Equus caballus TIMM9, Mitochondrial import inner membrane translocase subunit

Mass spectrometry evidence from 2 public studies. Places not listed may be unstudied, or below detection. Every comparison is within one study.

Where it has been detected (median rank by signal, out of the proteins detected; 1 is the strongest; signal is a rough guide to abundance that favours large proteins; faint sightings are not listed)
* left atrium  #1100 of 4500 (1 study)
* right ventricle  #1200 of 4600 (1 study)
* left ventricle  #1200 of 4500 (1 study)
* right atrium  #1500 of 4800 (1 study)
* superficial digital flexor tendon  #1700 of 4600 (1 study)
* deep digital flexor tendon  #1900 of 3900 (1 study)
* common digital extensor tendon  #2500 of 3800 (1 study)

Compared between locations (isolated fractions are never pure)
* deep digital flexor tendon vs common digital extensor tendon [Equus caballus]: 1.9-fold higher (n=19)